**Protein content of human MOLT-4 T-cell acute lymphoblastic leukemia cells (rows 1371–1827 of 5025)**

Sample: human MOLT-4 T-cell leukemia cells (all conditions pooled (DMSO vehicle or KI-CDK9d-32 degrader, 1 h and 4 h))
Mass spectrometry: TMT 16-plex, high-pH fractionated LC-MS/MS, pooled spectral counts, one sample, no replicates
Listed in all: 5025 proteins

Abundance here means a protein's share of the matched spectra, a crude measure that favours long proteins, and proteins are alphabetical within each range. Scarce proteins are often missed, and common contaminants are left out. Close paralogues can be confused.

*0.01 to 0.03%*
Symbol	Description
ABCF3	ATP-binding cassette sub-family F member 3
ABI1	Abl interactor 1
ACAP2	Arf-GAP with coiled-coil, ANK repeat and PH domain-containing protein 2
ACSS1	Acetyl-coenzyme A synthetase 2-like, mitochondrial
ADAM10	Disintegrin and metalloproteinase domain-containing protein 10
ADD1	Alpha-adducin
AFG2A	ATPase family gene 2 protein homolog A
AGK	Acylglycerol kinase, mitochondrial
AIMP2	Aminoacyl tRNA synthase complex-interacting multifunctional protein 2
AKAP17A	A-kinase anchor protein 17A
ANAPC1	Anaphase-promoting complex subunit 1
ANAPC7	Anaphase-promoting complex subunit 7
ANKFY1	Rabankyrin-5
ANKRD28	Serine/threonine-protein phosphatase 6 regulatory ankyrin repeat subunit A
ANXA4	Annexin A4
AP1B1	AP-1 complex subunit beta-1
AP1G1	AP-1 complex subunit gamma-1
AP1M1	AP-1 complex subunit mu-1
AP3B1	AP-3 complex subunit beta-1
APIP	Methylthioribulose-1-phosphate dehydratase
APOL2	Apolipoprotein L2
APRT	Adenine phosphoribosyltransferase
ARFGAP2	ADP-ribosylation factor GTPase-activating protein 2
ARHGAP1	Rho GTPase-activating protein 1
ARHGAP15	Rho GTPase-activating protein 15
ARHGAP25	Rho GTPase-activating protein 25
ARHGAP30	Rho GTPase-activating protein 30
ARHGEF18	Rho guanine nucleotide exchange factor 18
ARHGEF7	Rho guanine nucleotide exchange factor 7
ARID2	AT-rich interactive domain-containing protein 2
ARMC6	Armadillo repeat-containing protein 6
ARPC5	Actin-related protein 2/3 complex subunit 5
ASMTL	Probable bifunctional dTTP/UTP pyrophosphatase/methyltransferase protein
ASNS	Asparagine synthetase [glutamine-hydrolyzing]
ATG3	Ubiquitin-like-conjugating enzyme ATG3
ATP6V1C1	V-type proton ATPase subunit C 1
ATP6V1E1	V-type proton ATPase subunit E 1
ATXN2	Ataxin-2
BANF1	Barrier-to-autointegration factor
BCCIP	BRCA2 and CDKN1A-interacting protein
BICD2	Protein bicaudal D homolog 2
BID	BH3-interacting domain death agonist
BIN2	Bridging integrator 2
BIRC6	Dual E2 ubiquitin-conjugating enzyme/E3 ubiquitin-protein ligase BIRC6
BLVRA	Biliverdin reductase A
BMS1	Ribosome biogenesis protein BMS1 homolog
BOD1L1	Biorientation of chromosomes in cell division protein 1-like 1
BPNT2	Golgi-resident adenosine 3',5'-bisphosphate 3'-phosphatase
BPTF	Nucleosome-remodeling factor subunit BPTF
BRK1	Protein BRICK1
BYSL	Bystin
C1QBP	Complement component 1 Q subcomponent-binding protein, mitochondrial
CAPZA2	F-actin-capping protein subunit alpha-2
CARMIL2	Capping protein, Arp2/3 and myosin-I linker protein 2
CARS1	Cysteine--tRNA ligase, cytoplasmic
CC2D1A	Coiled-coil and C2 domain-containing protein 1A
CCDC25	Coiled-coil domain-containing protein 25
CD5	T-cell surface glycoprotein CD5
CDC20	Cell division cycle protein 20 homolog
CDC40	Pre-mRNA-processing factor 17
CDC42	Cell division control protein 42 homolog
CDCA7L	Cell division cycle-associated 7-like protein
CDK11B	Cyclin-dependent kinase 11B
CDK2	Cyclin-dependent kinase 2
CDK5	Cyclin-dependent kinase 5
CEBPZ	CCAAT/enhancer-binding protein zeta
CELF1	CUGBP Elav-like family member 1
CENPF	Centromere protein F
CGGBP1	CGG triplet repeat-binding protein 1
CHD1	Chromodomain-helicase-DNA-binding protein 1
CHD1L	Chromodomain-helicase-DNA-binding protein 1-like
CHD8	Chromodomain-helicase-DNA-binding protein 8
CHMP2A	Charged multivesicular body protein 2a
CHMP2B	Charged multivesicular body protein 2b
CHTOP	Chromatin target of PRMT1 protein
CIT	Citron Rho-interacting kinase
CLINT1	Clathrin interactor 1
CLNS1A	Methylosome subunit pICln
CLTA	Clathrin light chain A
CMPK2	UMP-CMP kinase 2, mitochondrial
CNOT2	CCR4-NOT transcription complex subunit 2
CNOT3	CCR4-NOT transcription complex subunit 3
COMT	Catechol O-methyltransferase
COPS2	COP9 signalosome complex subunit 2
COPS6	COP9 signalosome complex subunit 6
CORO7	Coronin-7
COX5B	Cytochrome c oxidase subunit 5B, mitochondrial
COX6B1	Cytochrome c oxidase subunit 6B1
CPD	Carboxypeptidase D
CPOX	Oxygen-dependent coproporphyrinogen-III oxidase, mitochondrial
CPSF2	Cleavage and polyadenylation specificity factor subunit 2
CPSF3	Cleavage and polyadenylation specificity factor subunit 3
CPSF4	Cleavage and polyadenylation specificity factor subunit 4
CRYZ	Quinone oxidoreductase
CSK	Tyrosine-protein kinase CSK
CSRP1	Cysteine and glycine-rich protein 1
CTBP1	C-terminal-binding protein 1
CUX1	Homeobox protein cut-like 1
CWC15	Spliceosome-associated protein CWC15 homolog
CWC27	Spliceosome-associated protein CWC27 homolog
CYCS	Cytochrome c
CZIB	CXXC motif containing zinc binding protein
DCAF1	DDB1- and CUL4-associated factor 1
DCAF13	DDB1- and CUL4-associated factor 13
DCK	Deoxycytidine kinase
DCPS	m7GpppX diphosphatase
DCTN3	Dynactin subunit 3
DCTN4	Dynactin subunit 4
DCTPP1	dCTP pyrophosphatase 1
DCXR	L-xylulose reductase
DDX20	Probable ATP-dependent RNA helicase DDX20
DDX27	Probable ATP-dependent RNA helicase DDX27
DENR	Density-regulated protein
DHPS	Deoxyhypusine synthase
DHX37	Probable ATP-dependent RNA helicase DHX37
DHX8	ATP-dependent RNA helicase DHX8
DNAJA2	DnaJ homolog subfamily A member 2
DNAJC11	DnaJ homolog subfamily C member 11
DNPEP	Aspartyl aminopeptidase
DOCK7	Dedicator of cytokinesis protein 7
DTX3L	E3 ubiquitin-protein ligase DTX3L
DUS3L	tRNA-dihydrouridine(47) synthase [NAD(P)(+)]-like
DYNLL1	Dynein light chain 1, cytoplasmic
ECHDC1	Ethylmalonyl-CoA decarboxylase
EHMT2	Histone-lysine N-methyltransferase EHMT2
EIF2B1	Translation initiation factor eIF2B subunit alpha
EIF2B3	Translation initiation factor eIF2B subunit gamma
EIF2B4	Translation initiation factor eIF2B subunit delta
EIF4A2	Eukaryotic initiation factor 4A-II
ELL	RNA polymerase II elongation factor ELL
ELMO2	Engulfment and cell motility protein 2
ELOA	Elongin-A
ELP1	Elongator complex protein 1
EMC1	ER membrane protein complex subunit 1
EML4	Echinoderm microtubule-associated protein-like 4
ENO2	Gamma-enolase
ENSA	Alpha-endosulfine
EPS15L1	Epidermal growth factor receptor substrate 15-like 1
ERO1A	ERO1-like protein alpha
EXOC7	Exocyst complex component 7
EXOC8	Exocyst complex component 8
EXOSC2	Exosome complex component RRP4
EXOSC6	Exosome complex component MTR3
FAF2	FAS-associated factor 2
FAH	Fumarylacetoacetase
FDXR	NADPH:adrenodoxin oxidoreductase, mitochondrial
FKBP1A	Peptidyl-prolyl cis-trans isomerase FKBP1A
FRYL	Protein furry homolog-like
FTO	Alpha-ketoglutarate-dependent dioxygenase FTO
FTSJ3	pre-rRNA 2'-O-ribose RNA methyltransferase FTSJ3
GADD45GIP1	Large ribosomal subunit protein mL64
GBF1	Golgi-specific brefeldin A-resistance guanine nucleotide exchange factor 1
GCLC	Glutamate--cysteine ligase catalytic subunit
GGCT	Gamma-glutamylcyclotransferase
GINS3	DNA replication complex GINS protein PSF3
GLRX3	Glutaredoxin-3
GLS	Glutaminase kidney isoform, mitochondrial
GLYR1	Cytokine-like nuclear factor N-PAC
GNA13	Guanine nucleotide-binding protein subunit alpha-13
GNAI3	Guanine nucleotide-binding protein G(i) subunit alpha-3
GNB1	Guanine nucleotide-binding protein G(I)/G(S)/G(T) subunit beta-1
GNL3	Guanine nucleotide-binding protein-like 3
GNL3L	Guanine nucleotide-binding protein-like 3-like protein
GPATCH8	G patch domain-containing protein 8
GRWD1	Glutamate-rich WD repeat-containing protein 1
GSE1	Genetic suppressor element 1
GSK3B	Glycogen synthase kinase-3 beta
GTF2B	Transcription initiation factor IIB
GTF2E1	General transcription factor IIE subunit 1
GTF3C4	General transcription factor 3C polypeptide 4
GTPBP1	GTP-binding protein 1
H2AX	Histone H2AX
HADHB	Trifunctional enzyme subunit beta, mitochondrial
HGH1	Protein HGH1 homolog
HIBCH	3-hydroxyisobutyryl-CoA hydrolase, mitochondrial
HIRIP3	HIRA-interacting protein 3
HNRNPH2	Heterogeneous nuclear ribonucleoprotein H2
HNRNPLL	Heterogeneous nuclear ribonucleoprotein L-like
HPF1	Histone PARylation factor 1
HYPK	Huntingtin-interacting protein K
IDH3B	Isocitrate dehydrogenase [NAD] subunit beta, mitochondrial
IGBP1	Immunoglobulin-binding protein 1
INA	Alpha-internexin
INCENP	Inner centromere protein
INPP5D	Phosphatidylinositol 3,4,5-trisphosphate 5-phosphatase 1
IRGQ	Immunity-related GTPase family Q protein
IST1	IST1 homolog
ISY1	Pre-mRNA-splicing factor ISY1 homolog
IVD	Isovaleryl-CoA dehydrogenase, mitochondrial
KATNB1	Katanin p80 WD40 repeat-containing subunit B1
KIAA1143	Uncharacterized protein KIAA1143
KYAT3	Kynurenine--oxoglutarate transaminase 3
LARP4	La-related protein 4
LCP2	Lymphocyte cytosolic protein 2
LEMD2	LEM domain-containing protein 2
LIMA1	LIM domain and actin-binding protein 1
LSG1	Large subunit GTPase 1 homolog
LSM14A	Protein LSM14 homolog A
LSM2	U6 snRNA-associated Sm-like protein LSm2
LSM7	U6 snRNA-associated Sm-like protein LSm7
LSM8	U6 snRNA-associated Sm-like protein LSm8
MAD2L1	Mitotic spindle assembly checkpoint protein MAD2A
MAGED2	Melanoma-associated antigen D2
MAP1S	Microtubule-associated protein 1S
MAP2K2	Dual specificity mitogen-activated protein kinase kinase 2
MBNL1	Muscleblind-like protein 1
MEPCE	7SK snRNA methylphosphate capping enzyme
MESD	LRP chaperone MESD
MFAP1	Microfibrillar-associated protein 1
MIA3	Transport and Golgi organization protein 1 homolog
MKLN1	Muskelin
MKRN2	E3 ubiquitin-protein ligase makorin-2
MMUT	Methylmalonyl-CoA mutase, mitochondrial
MPI	Mannose-6-phosphate isomerase
MRPL1	Large ribosomal subunit protein uL1m
MRPL11	Large ribosomal subunit protein uL11m
MRPL3	Large ribosomal subunit protein uL3m
MRPL37	Large ribosomal subunit protein mL37
MRPL38	Large ribosomal subunit protein mL38
MRPL44	Large ribosomal subunit protein mL44
MRPS27	Small ribosomal subunit protein mS27
MRPS31	Small ribosomal subunit protein mS31
MRTO4	mRNA turnover protein 4 homolog
MTOR	Serine/threonine-protein kinase mTOR
MTPAP	Poly(A) RNA polymerase, mitochondrial
MVD	Diphosphomevalonate decarboxylase
MYB	Transcriptional activator Myb
MYEF2	Myelin expression factor 2
MYG1	MYG1 exonuclease
NAA50	N-alpha-acetyltransferase 50
NAE1	NEDD8-activating enzyme E1 regulatory subunit
NAGK	N-acetyl-D-glucosamine kinase
NANS	N-acetylneuraminate-9-phosphate synthase
NBN	Nibrin
NCAPD3	Condensin-2 complex subunit D3
NCBP3	Nuclear cap-binding protein subunit 3
NDUFA9	NADH dehydrogenase [ubiquinone] 1 alpha subcomplex subunit 9, mitochondrial
NDUFB10	NADH dehydrogenase [ubiquinone] 1 beta subcomplex subunit 10
NDUFB9	NADH dehydrogenase [ubiquinone] 1 beta subcomplex subunit 9
NDUFS2	NADH dehydrogenase [ubiquinone] iron-sulfur protein 2, mitochondrial
NDUFV1	NADH dehydrogenase [ubiquinone] flavoprotein 1, mitochondrial
NDUFV2	NADH dehydrogenase [ubiquinone] flavoprotein 2, mitochondrial
NECAP2	Adaptin ear-binding coat-associated protein 2
NELFA	Negative elongation factor A
NIF3L1	NIF3-like protein 1
NME1	Nucleoside diphosphate kinase A
NOB1	RNA-binding protein NOB1
NOC2L	Nucleolar complex protein 2 homolog
NOM1	Nucleolar MIF4G domain-containing protein 1
NOP14	Nucleolar protein 14
NOSIP	Nitric oxide synthase-interacting protein
NRAS	GTPase NRas
NSUN5	28S rRNA (cytosine-C(5))-methyltransferase
NTPCR	Cancer-related nucleoside-triphosphatase
NUB1	NEDD8 ultimate buster 1
NUDCD1	NudC domain-containing protein 1
NUP37	Nucleoporin Nup37
NUP85	Nuclear pore complex protein Nup85
NUSAP1	Nucleolar and spindle-associated protein 1
OCIAD1	OCIA domain-containing protein 1
OCIAD2	OCIA domain-containing protein 2
ORC6	Origin recognition complex subunit 6
OSTF1	Osteoclast-stimulating factor 1
PABPN1	Polyadenylate-binding protein 2
PAPOLA	Poly(A) polymerase alpha
PBDC1	Protein PBDC1
PBK	Lymphokine-activated killer T-cell-originated protein kinase
PCF11	Pre-mRNA cleavage complex 2 protein Pcf11
PCNT	Pericentrin
PDCL3	Phosducin-like protein 3
PDLIM5	PDZ and LIM domain protein 5
PDPR	Pyruvate dehydrogenase phosphatase regulatory subunit, mitochondrial
PELO	Protein pelota homolog
PES1	Pescadillo homolog
PFDN1	Prefoldin subunit 1
PFDN4	Prefoldin subunit 4
PGM2L1	Glucose 1,6-bisphosphate synthase
PHF3	PHD finger protein 3
PHPT1	14 kDa phosphohistidine phosphatase
PI4KA	Phosphatidylinositol 4-kinase alpha
PITHD1	PITH domain-containing protein 1
PITPNB	Phosphatidylinositol transfer protein beta isoform
PLEC	Plectin
PM20D2	Xaa-Arg dipeptidase
PMVK	Phosphomevalonate kinase
PNKP	Bifunctional polynucleotide phosphatase/kinase
PNPT1	Polyribonucleotide nucleotidyltransferase 1, mitochondrial
POLA2	DNA polymerase alpha subunit B
POLE	DNA polymerase epsilon catalytic subunit A
POLR1A	DNA-directed RNA polymerase I subunit RPA1
POLR1C	DNA-directed RNA polymerases I and III subunit RPAC1
POLR2C	DNA-directed RNA polymerase II subunit RPB3
POLR2E	DNA-directed RNA polymerases I, II, and III subunit RPABC1
POLR2H	DNA-directed RNA polymerases I, II, and III subunit RPABC3
POLR3A	DNA-directed RNA polymerase III subunit RPC1
POLR3C	DNA-directed RNA polymerase III subunit RPC3
POLRMT	DNA-directed RNA polymerase, mitochondrial
POP1	Ribonucleases P/MRP protein subunit POP1
POR	NADPH--cytochrome P450 reductase
PPA2	Inorganic pyrophosphatase 2, mitochondrial
PPFIA1	Liprin-alpha-1
PPIF	Peptidyl-prolyl cis-trans isomerase F, mitochondrial
PPIL1	Peptidyl-prolyl cis-trans isomerase-like 1
PPIP5K2	Inositol hexakisphosphate and diphosphoinositol-pentakisphosphate kinase 2
PPP2R1B	Serine/threonine-protein phosphatase 2A 65 kDa regulatory subunit A beta isoform
PPP4R3A	Serine/threonine-protein phosphatase 4 regulatory subunit 3A
PPP6C	Serine/threonine-protein phosphatase 6 catalytic subunit
PPT1	Palmitoyl-protein thioesterase 1
PPWD1	Peptidylprolyl isomerase domain and WD repeat-containing protein 1
PRDX3	Thioredoxin-dependent peroxide reductase, mitochondrial
PRIM1	DNA primase small subunit
PRIM2	DNA primase large subunit
PRKAA1	5'-AMP-activated protein kinase catalytic subunit alpha-1
PRKACA	cAMP-dependent protein kinase catalytic subunit alpha
PRKCB	Protein kinase C beta type
PRPF38B	Pre-mRNA-splicing factor 38B
PRPSAP1	Phosphoribosyl pyrophosphate synthase-associated protein 1
PSMB2	Proteasome subunit beta type-2
PSMB9	Proteasome subunit beta type-9
PSMD8	26S proteasome non-ATPase regulatory subunit 8
PSMD9	26S proteasome non-ATPase regulatory subunit 9
PSMF1	Proteasome inhibitor PI31 subunit
PSMG1	Proteasome assembly chaperone 1
PTCD3	Small ribosomal subunit protein mS39
PTGES2	Prostaglandin E synthase 2
PTPN1	Tyrosine-protein phosphatase non-receptor type 1
PURB	Transcriptional regulator protein Pur-beta
PYCR2	Pyrroline-5-carboxylate reductase 2
QDPR	Dihydropteridine reductase
QRICH1	Transcriptional regulator QRICH1
RAB10	Ras-related protein Rab-10
RAB3GAP1	Rab3 GTPase-activating protein catalytic subunit
RAB8B	Ras-related protein Rab-8B
RABEP2	Rab GTPase-binding effector protein 2
RAF1	RAF proto-oncogene serine/threonine-protein kinase
RANBP3	Ran-binding protein 3
RBBP5	Retinoblastoma-binding protein 5
RBM12B	RNA-binding protein 12B
REL	Proto-oncogene c-Rel
RELA	Transcription factor p65
REPS1	RalBP1-associated Eps domain-containing protein 1
RGS10	Regulator of G-protein signaling 10
RHOG	Rho-related GTP-binding protein RhoG
RNASEH2B	Ribonuclease H2 subunit B
RNF214	RING finger protein 214
RPA2	Replication protein A 32 kDa subunit
RPA3	Replication protein A 14 kDa subunit
RPL15	Large ribosomal subunit protein eL15
RPL18	Large ribosomal subunit protein eL18
RPL29	Large ribosomal subunit protein eL29
RPL35	Large ribosomal subunit protein uL29
RPL36	Large ribosomal subunit protein eL36
RPL37	Large ribosomal subunit protein eL37
RPL37A	Large ribosomal subunit protein eL43
RPN2	Dolichyl-diphosphooligosaccharide--protein glycosyltransferase subunit 2
RPRD2	Regulation of nuclear pre-mRNA domain-containing protein 2
RPS20	Small ribosomal subunit protein uS10
RPS27	Small ribosomal subunit protein eS27
RRBP1	Ribosome-binding protein 1
RTCA	RNA 3'-terminal phosphate cyclase
SAAL1	Protein SAAL1
SACM1L	Phosphatidylinositol-3-phosphatase SAC1
SAMM50	Sorting and assembly machinery component 50 homolog
SATB1	DNA-binding protein SATB1
SBDS	Ribosome maturation protein SBDS
SBNO1	Protein strawberry notch homolog 1
SCAMP3	Secretory carrier-associated membrane protein 3
SCFD1	Sec1 family domain-containing protein 1
SEC13	Protein SEC13 homolog
SERF2	Small EDRK-rich factor 2
SETD3	Actin-histidine N-methyltransferase
SHMT1	Serine hydroxymethyltransferase, cytosolic
SIVA1	Apoptosis regulatory protein Siva
SKIC8	Superkiller complex protein 8
SLC25A1	Tricarboxylate transport protein, mitochondrial
SLC25A11	Mitochondrial 2-oxoglutarate/malate carrier protein
SLFN5	Schlafen family member 5
SMARCB1	SWI/SNF-related matrix-associated actin-dependent regulator of chromatin subfamily B member 1
SMARCE1	SWI/SNF-related matrix-associated actin-dependent regulator of chromatin subfamily E member 1
SMC5	Structural maintenance of chromosomes protein 5
SMN1	Survival motor neuron protein
SNRNP40	U5 small nuclear ribonucleoprotein 40 kDa protein
SNX5	Sorting nexin-5
SPAG9	C-Jun-amino-terminal kinase-interacting protein 4
SPCS2	Signal peptidase complex subunit 2
SRPK2	SRSF protein kinase 2
SRSF2	Serine/arginine-rich splicing factor 2
STAG1	Cohesin subunit SA-1
STAMBP	STAM-binding protein
STAU1	Double-stranded RNA-binding protein Staufen homolog 1
STRBP	Spermatid perinuclear RNA-binding protein
STRN	Striatin
STT3A	Dolichyl-diphosphooligosaccharide--protein glycosyltransferase subunit STT3A
STUB1	E3 ubiquitin-protein ligase CHIP
SUCLG1	Succinate--CoA ligase [ADP/GDP-forming] subunit alpha, mitochondrial
TAF6	Transcription initiation factor TFIID subunit 6
TBC1D1	TBC1 domain family member 1
TBC1D15	TBC1 domain family member 15
TBC1D5	TBC1 domain family member 5
TELO2	Telomere length regulation protein TEL2 homolog
THOC1	THO complex subunit 1
THUMPD1	THUMP domain-containing protein 1
THUMPD3	tRNA (guanine(6)-N(2))-methyltransferase THUMP3
TIMM13	Mitochondrial import inner membrane translocase subunit Tim13
TIMM50	Mitochondrial import inner membrane translocase subunit TIM50
TLE3	Transducin-like enhancer protein 3
TLK2	Serine/threonine-protein kinase tousled-like 2
TM9SF4	Transmembrane 9 superfamily member 4
TMSB4X	Thymosin beta-4
TOMM6	Mitochondrial import receptor subunit TOM6 homolog
TOPBP1	DNA topoisomerase 2-binding protein 1
TRIM33	E3 ubiquitin-protein ligase TRIM33
TRIM56	E3 ubiquitin-protein ligase TRIM56
TRIP13	Pachytene checkpoint protein 2 homolog
TRMT10C	tRNA methyltransferase 10 homolog C
TSN	Translin
TSR1	Pre-rRNA-processing protein TSR1 homolog
TTC1	Tetratricopeptide repeat protein 1
TTC27	Tetratricopeptide repeat protein 27
TTC4	Tetratricopeptide repeat protein 4
TUBG1	Tubulin gamma-1 chain
TUBGCP3	Gamma-tubulin complex component 3
TUT1	Speckle targeted PIP5K1A-regulated poly(A) polymerase
TXNDC17	Thioredoxin domain-containing protein 17
UAP1	UDP-N-acetylhexosamine pyrophosphorylase
UBA5	Ubiquitin-like modifier-activating enzyme 5
UBE2L3	Ubiquitin-conjugating enzyme E2 L3
UGDH	UDP-glucose 6-dehydrogenase
UPF2	Regulator of nonsense transcripts 2
USP11	Ubiquitin carboxyl-terminal hydrolase 11
USP15	Ubiquitin carboxyl-terminal hydrolase 15
USP24	Ubiquitin carboxyl-terminal hydrolase 24
UTP14A	U3 small nucleolar RNA-associated protein 14 homolog A
VAPB	Vesicle-associated membrane protein-associated protein B/C
VASP	Vasodilator-stimulated phosphoprotein
VCPIP1	Deubiquitinating protein VCPIP1
VIRMA	Protein virilizer homolog
VPS26B	Vacuolar protein sorting-associated protein 26B
VTA1	Vacuolar protein sorting-associated protein VTA1 homolog
WAPL	Wings apart-like protein homolog
WASF2	Actin-binding protein WASF2
WASHC2A	WASH complex subunit 2A
WDR48	WD repeat-containing protein 48
WDR5	WD repeat-containing protein 5
WDR70	WD repeat-containing protein 70
WRNIP1	ATPase WRNIP1
YARS2	Tyrosine--tRNA ligase, mitochondrial
YBX3	Y-box-binding protein 3
YME1L1	ATP-dependent zinc metalloprotease YME1L1
YTHDC1	YTH domain-containing protein 1
ZC3H18	Zinc finger CCCH domain-containing protein 18
ZCCHC3	Zinc finger CCHC domain-containing protein 3
ZGPAT	Zinc finger CCCH-type with G patch domain-containing protein
ZNF326	DBIRD complex subunit ZNF326
ZNF330	Zinc finger protein 330
ZNF598	E3 ubiquitin-protein ligase ZNF598
ZRANB2	Zinc finger Ran-binding domain-containing protein 2